Title: Disease resistance RPP13-like protein 4 (RPP13L4), Arabidopsis thaliana [Q38834]

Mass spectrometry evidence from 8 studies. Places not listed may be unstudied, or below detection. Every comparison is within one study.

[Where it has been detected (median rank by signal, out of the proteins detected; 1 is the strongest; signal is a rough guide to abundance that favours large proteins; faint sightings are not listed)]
root: no. 2700 of 7100 (2 studies, 370 to 5000)
whole plant: no. 4100 of 7600 (2 studies, 2000 to 6200)
seedling: no. 3800 of 5800 (1 study)

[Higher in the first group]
pNHP1 line vs wild type [leaves of 28-day-old Arabidopsis thaliana plants]: 2-fold (n=3)
pNHP2 line vs wild type [leaves of 28-day-old Arabidopsis thaliana plants]: 1.8-fold (n=3)
snap33-1 mutant vs wild type [12-day-old Arabidopsis thaliana seedlings]: 4-fold (n=3)
var1-1 mutant vs wild type, under cold stress at 12 °C [whole Arabidopsis thaliana plants]: 3.7-fold (n=3)
carbon starvation vs control with carbon, in atg7 knockout [Arabidopsis thaliana plants]: 1.7-fold (n=4)